Arabidopsis thaliana At4g30140 (GDSL esterase/lipase At4g30140) [Q9SZW7]

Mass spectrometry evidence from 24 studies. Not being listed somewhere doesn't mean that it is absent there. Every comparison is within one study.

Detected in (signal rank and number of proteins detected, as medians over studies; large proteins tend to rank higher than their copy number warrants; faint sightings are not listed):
leaf trichomes; #190 of 940 (1 study)
shoot; #1000 of 5200 (4 studies, 390 to 1500)
whole plant; #1900 of 7500 (2 studies, 1000 to 2700)
root; #1800 of 5700 (6 studies, 460 to 2900)
rosette; #1700 of 4600 (2 studies, 1400 to 1900)
seedling; #1800 of 4900 (9 studies, middle half 1200 to 2400)
phyllosphere (Methylobacterium extorquens with Arabidopsis thaliana); #1200 of 2200 (1 study)
seedling (Arabidopsis thaliana with Actinacidiphila cocklensis); #1500 of 2400 (1 study)
seedling (Arabidopsis thaliana with Actinacidiphila bryophytorum); #1500 of 2400 (1 study)
leaf; #2100 of 3100 (1 study)

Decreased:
roots of Arabidopsis thaliana seedlings | G. diazotrophicus PAL5 volatiles (21 days) vs no volatiles | 1.9× (n=3)
apoplastic cell wall-associated proteins extracted with CaCl2 from rosettes of Arabidopsis thaliana accession Col-0 | cold acclimation vs non-acclimated | 2.1× (n=4)
whole Arabidopsis thaliana plants | var1-1 mutant vs wild type, under cold stress at 12 °C | 2.9× (n=3)
Arabidopsis thaliana plants | carbon starvation vs control with carbon, in atg5 knockout | 2.2× (n=4)
Arabidopsis thaliana plants | carbon starvation vs control with carbon, in atg7 knockout | 2.2× (n=4)
Arabidopsis thaliana plants | carbon starvation vs control with carbon, in atg8 nine-gene mutant | 1.9× (n=4)